Danio rerio aldh3a2a – Aldehyde dehydrogenase

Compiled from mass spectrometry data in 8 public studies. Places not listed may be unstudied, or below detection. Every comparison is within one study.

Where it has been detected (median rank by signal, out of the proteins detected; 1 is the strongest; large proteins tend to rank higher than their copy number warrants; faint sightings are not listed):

gastrointestinal tract [no. 110 of 1700 (1 study)]
ventricle [no. 530 of 5000 (1 study)]
atrium [no. 720 of 5300 (1 study)]
liver [no. 1400 of 5200 (1 study)]
embryo [no. 1200 of 3800 (1 study)]
sperm [no. 2200 of 4700 (1 study)]
PAC2 cells [no. 3300 of 6400 (1 study)]
larval trunk [no. 3200 of 5700 (1 study)]
larva [no. 4000 of 6000 (1 study)]